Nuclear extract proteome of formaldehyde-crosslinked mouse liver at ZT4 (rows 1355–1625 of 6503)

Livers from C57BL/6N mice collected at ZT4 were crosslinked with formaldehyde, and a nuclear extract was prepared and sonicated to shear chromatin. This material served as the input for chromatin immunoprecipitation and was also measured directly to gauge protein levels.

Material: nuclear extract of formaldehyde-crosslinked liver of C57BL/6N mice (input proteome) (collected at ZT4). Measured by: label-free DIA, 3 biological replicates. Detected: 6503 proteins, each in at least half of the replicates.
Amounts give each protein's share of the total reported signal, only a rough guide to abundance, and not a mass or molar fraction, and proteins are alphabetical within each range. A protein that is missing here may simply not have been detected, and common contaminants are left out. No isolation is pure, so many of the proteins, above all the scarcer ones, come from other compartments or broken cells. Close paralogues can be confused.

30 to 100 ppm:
gene name	usual location
Aarsd1	cytoplasm
Abca6	Golgi
Abcc6	basolateral cell membrane and basal cell membrane
Acad8	mitochondrion
Aco1	cytoplasm and cytosol
Acot2	mitochondrion
Acot3	peroxisome
Actr1a	cytoplasm and cytoskeleton
Adh5	cytoplasm
Adsl	
Afg3l2	mitochondrion
Akap1	mitochondrion and endoplasmic reticulum
Aldh16a1	
Ap1m1	Golgi and cytoplasmic vesicle
Ap2s1	cell membrane and membrane
Apoa4	secreted
Apool	mitochondrion
Aqp1	cell membrane
Arf4	Golgi and membrane
Arpc1b	cytoplasm and cytoskeleton
Arpc5l	cytoplasm and cytoskeleton
Atg5	cytoplasm and preautophagosomal structure membrane
Atp1b1	cell membrane and apical cell membrane
Atp5mc2	mitochondrion
Atp5mk	mitochondrion
Auh	mitochondrion
Aup1	endoplasmic reticulum and lipid droplet
Bet1	endoplasmic reticulum and Golgi
Bgn	secreted and extracellular space
Bms1	
Bod1l	chromosome
Brcc3	nucleus and cytoplasm
Brwd1	cytoplasm and nucleus
Ccar1	cytoplasm and perinuclear region
Ccar2	nucleus and cytoplasm
Cd47	cell membrane
Cdh1	cell junction and adherens junction
Cdk11b	
Ces1f	lipid droplet and cytoplasm
Cfl2	nucleus and cytoplasm
Chd4	nucleus and cytoplasm
Chordc1	
Clic4	cytoplasm and cytoskeleton
Clu	secreted and nucleus
Cmc2	mitochondrion
Commd1	nucleus and cytoplasm
Commd5	nucleus and cytoplasm
Commd8	cytoplasm and nucleus
Copb2	cytoplasm and cytosol
Coro1c	cell membrane and cell projection
Cpne1	nucleus and cytoplasm
Cpne3	nucleus and cytoplasm
Crat	endoplasmic reticulum and peroxisome
Cstb	cytoplasm
Ctbp1	cytoplasm and nucleus
Cyp2a5	endoplasmic reticulum and microsome membrane
Cyp2c55	endoplasmic reticulum and microsome membrane
Cyp2c67	
Cyp2c68	
Cyp2j5	endoplasmic reticulum and microsome membrane
Cyp3a13	endoplasmic reticulum and microsome membrane
Cyp4a10	endoplasmic reticulum and microsome membrane
D8Ertd738e	
Dag1	secreted and extracellular space
Dcakd	
Dctn1	cytoplasm and cytoskeleton
Ddrgk1	endoplasmic reticulum
Ddt	cytoplasm
Dek	nucleus
Dhx15	nucleus and nucleolus
Dnajc11	mitochondrion
Dnm2	cytoplasm and cytoskeleton
Dnm3	cytoplasm and cytoskeleton
Dpm1	endoplasmic reticulum
Dync1i2	cytoplasm and cytoskeleton
Dynll1	cytoplasm and cytoskeleton
Eepd1	
Ei24	nucleus and cytoplasm
Eif2a	
Eif2s1	cytoplasm and stress granule
Eif2s2	cytoplasm and cytosol
Eif3l	cytoplasm
Eif6	cytoplasm and nucleus
Elob	nucleus
Epb41	nucleus and cytoplasm
Epn1	cytoplasm and cell membrane
Eps15	cytoplasm and cell membrane
Eps15l1	cell membrane and nucleus
Fdft1	endoplasmic reticulum
Fdxr	mitochondrion
Fkbp11	membrane
Flot2	cell membrane and membrane
Gale	
Gc	secreted
Gfer	mitochondrion
Gk	mitochondrion and nucleus
Glyr1	nucleus and chromosome
Gnai2	cytoplasm and cytoskeleton
Gopc	cytoplasm and Golgi
Gosr1	Golgi
Gpx4	mitochondrion and cytoplasm
Gsn	cytoplasm and cytoskeleton
H6pd	endoplasmic reticulum
Hacd3	endoplasmic reticulum
Hax1	mitochondrion and endoplasmic reticulum
Hdhd2	
Hdhd3	
Hebp1	cytoplasm
Hnf4a	nucleus
Hsd3b1	endoplasmic reticulum and mitochondrion
Hsd3b3	endoplasmic reticulum and mitochondrion
Iars1	cytoplasm and cytosol
Iigp1	cytoplasm and nucleus
Ilf3	nucleus and nucleolus
Inf2	cytoplasm and perinuclear region
Isoc2a	cytoplasm and nucleus
Iyd	cell membrane and cytoplasmic vesicle membrane
Kpna6	cytoplasm
Ktn1	endoplasmic reticulum
Lamtor5	lysosome and cytoplasm
Lipa	lysosome
Lonp2	peroxisome
Lsr	cell membrane and cell junction
Lta4h	cytoplasm
Luc7l3	nucleus
Map4	cytoplasm and cytoskeleton
Mcat	mitochondrion
Mcee	mitochondrion
Mid2	cytoplasm and cytoskeleton
Mlec	endoplasmic reticulum
Mocs1	
Mpdz	cell membrane and apical cell membrane
Mphosph6	nucleus and nucleolus
Mrpl12	mitochondrion
Mrpl22	mitochondrion
Mrpl27	mitochondrion
Mrpl58	mitochondrion
Mrpl9	mitochondrion
Mrps22	mitochondrion
Mrps26	mitochondrion
Mrps28	mitochondrion
Mrps31	mitochondrion
Mtif2	mitochondrion
Mtx2	mitochondrion
Mug1	secreted
Mvk	cytoplasm and peroxisome
Myo1c	cytoplasm and nucleus
Nans	cytoplasm
Nap1l4	nucleus and cytoplasm
Napg	membrane and Golgi
Ndufa9	mitochondrion
Ndufaf4	mitochondrion and membrane
Ndufb5	mitochondrion
Ndufb6	mitochondrion
Ndufs8	mitochondrion
Nmt1	cytoplasm and cytosol
Nop53	nucleus and nucleolus
Nploc4	cytoplasm and cytosol
Nsdhl	endoplasmic reticulum and lipid droplet
Nsf	cytoplasm
Nubpl	mitochondrion
Nudc	cytoplasm and cytoskeleton
Nudt12	cytoplasm and peroxisome
Nup133	nucleus and nuclear pore complex
Nup50	nucleus and nuclear pore complex
Nup93	nucleus and nuclear pore complex
Ola1	cytoplasm and nucleus
Pcbd2	
Pcdh1	
Pcna	nucleus
Pcyt2	
Pdcd6ip	cytoplasm and cytosol
Pdhx	mitochondrion
Pex1	cytoplasm and cytosol
Pex19	cytoplasm and peroxisome
Pex5	cytoplasm and cytosol
Pgam1	
Phf3	
Pik3ap1	cytoplasm and cell membrane
Pitpnb	Golgi and endoplasmic reticulum
Pkm	cytoplasm and nucleus
Plekha7	cell junction and adherens junction
Plg	secreted
Plrg1	nucleus
Pml	nucleus and nucleoplasm
Preb	endoplasmic reticulum and nucleus
Prkcsh	endoplasmic reticulum
Prmt1	nucleus and nucleoplasm
Prodh2	
Prorsd1	
Prpf4	nucleus
Prrc2c	cytoplasm and stress granule
Psma7	cytoplasm and nucleus
Psmd9	
Psme2	
Ptrh2	mitochondrion
R3hcc1l	
Rai14	cytoplasm and cytoskeleton
Rbm17	nucleus
Rcc1	nucleus and chromosome
Rdh16f2	
Rnps1	nucleus and cytoplasm
Rprd1b	nucleus
Rsu1	
Ruvbl1	nucleus and nucleoplasm
Rxra	nucleus and cytoplasm
Sacm1l	endoplasmic reticulum and Golgi
Samhd1	nucleus and chromosome
Saraf	endoplasmic reticulum
Sars1	cytoplasm and nucleus
Sc5d	endoplasmic reticulum
Scly	cytoplasm and cytosol
Scrib	cell membrane and cell junction
Sdhc	mitochondrion
Sec24c	
Sel1l	endoplasmic reticulum
Selenoo	mitochondrion
Sepsecs	cytoplasm
Sf3b5	nucleus
Sfxn1	mitochondrion
Sirt3	mitochondrion and cytoplasm
Sirt5	mitochondrion and cytoplasm
Slc25a11	mitochondrion
Slmap	cell membrane and sarcolemma
Smc3	nucleus and chromosome
Snrpc	nucleus
Snx5	endosome and early endosome
Soat2	endoplasmic reticulum
Spcs2	endoplasmic reticulum
Spire2	cytoplasm and cytoskeleton
Sptbn5	
Sqstm1	cytoplasmic vesicle and autophagosome
Sri	cytoplasm and sarcoplasmic reticulum membrane
Srp68	cytoplasm and nucleus
Stau1	cytoplasm and rough endoplasmic reticulum
Stim1	cell membrane and endoplasmic reticulum
Strap	cytoplasm and nucleus
Sumo2	nucleus and pml body
Sun2	nucleus and endosome membrane
Taok3	cytoplasm and cell membrane
Tapbp	endoplasmic reticulum
Tcf7l2	nucleus and pml body
Tcof1	nucleus and nucleolus
Tfam	mitochondrion and nucleus
Tfr2	cell membrane and cytoplasm
Thyn1	nucleus
Tmbim6	endoplasmic reticulum
Tmed4	endoplasmic reticulum
Tns2	cell junction and focal adhesion
Tnxb	
Tor1aip2	endoplasmic reticulum and nucleus
Tpmt	cytoplasm
Ttr	secreted
Txndc15	cell projection and cilium membrane
Txndc17	cytoplasm
Uba1	cytoplasm and mitochondrion
Ubap2l	nucleus and chromosome
Ugt3a1	membrane
Upf1	cytoplasm and p-body
Usp10	cytoplasm and nucleus
Utrn	
Vdac3	mitochondrion and membrane
Vps25	cytoplasm and endosome membrane
Wdr1	cytoplasm and cytoskeleton
Wdr18	nucleus and nucleolus
Xrn2	nucleus and nucleolus
Ythdf3	cytoplasm and cytosol
Zbtb20	nucleus
Zc3h15	cytoplasm and nucleus
Znf326	nucleus
Zyx	cytoplasm and cytoskeleton